PGDH1, D-3-phosphoglycerate dehydrogenase 1, chloroplastic in Arabidopsis thaliana

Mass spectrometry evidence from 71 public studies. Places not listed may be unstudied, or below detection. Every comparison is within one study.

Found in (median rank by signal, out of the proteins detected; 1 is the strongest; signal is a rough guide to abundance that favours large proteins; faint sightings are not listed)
cultured cells	#32 of 3500 (3 studies, 32 to 180)
root	#100 of 4800 (7 studies, 19 to 500)
cell suspension culture	#200 of 4800 (1 study)
mature pollen	#210 of 3700 (1 study)
dry seed	#230 of 2800 (1 study)
leaf epidermis	#280 of 3700 (1 study)
whole plant	#320 of 4600 (5 studies, 160 to 2400)
embryo	#210 of 1900 (1 study)
seedling	#300 of 3800 (20 studies, middle half 190 to 350)
leaf epidermis (Arabidopsis thaliana with Fusarium graminearum)	#300 of 3600 (1 study)
shoot	#330 of 4100 (6 studies, 18 to 540)
seedling (Arabidopsis thaliana with Actinacidiphila cocklensis)	#300 of 2400 (1 study)
seed	#250 of 1400 (3 studies, 250 to 280)
seedling (Arabidopsis thaliana with Actinacidiphila bryophytorum)	#330 of 2400 (1 study)
leaf	#400 of 2300 (16 studies, middle half 350 to 540)
leaf trichomes	#310 of 940 (1 study)
rosette	#620 of 2500 (5 studies, 220 to 660)

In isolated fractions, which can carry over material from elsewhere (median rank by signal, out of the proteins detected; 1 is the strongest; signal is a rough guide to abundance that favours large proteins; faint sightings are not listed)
cotyledon, soluble fraction	#130 of 1800 (1 study)
leaf, ammonium sulfate fraction	#120 of 1300 (1 study)
cell suspension culture, soluble fraction	#260 of 6000 (1 study)
leaf, chloroplasts	#180 of 1400 (1 study)
hypocotyl, cytosol	#340 of 2900 (1 study)
seed, polysomes	#500 of 5300 (1 study)
seed, monosomes	#800 of 6300 (1 study)
chloroplasts	#700 of 3700 (1 study)
inflorescence, nuclei-enriched extract	#750 of 3200 (1 study)

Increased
hypk-3 mutant vs wild type, in leaves of Arabidopsis thaliana plants: 1.6× (n=3)
150 mM NaCl for 2 days vs untreated, in Col-0, in seedlings of Arabidopsis thaliana Col-0: 1.9× (n=3)
carbon starvation vs control with carbon, in Arabidopsis thaliana Col-0 plants: 1.5× (n=4)
nitrogen starvation vs control with nitrogen, in atg5 knockout, in Arabidopsis thaliana plants: 1.5× (n=4)
nitrogen starvation vs control with nitrogen, in atg7 knockout, in Arabidopsis thaliana plants: 1.6× (n=4)

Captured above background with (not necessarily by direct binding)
SWP73B-YFP pull-down vs YFP-only control, in anti-GFP pull-downs from three-week-old Arabidopsis thaliana plants: 2.5× (n=6)
SWP73A-YFP pull-down vs YFP-only control, in anti-GFP pull-downs from three-week-old Arabidopsis thaliana plants: 4.5× (n=6)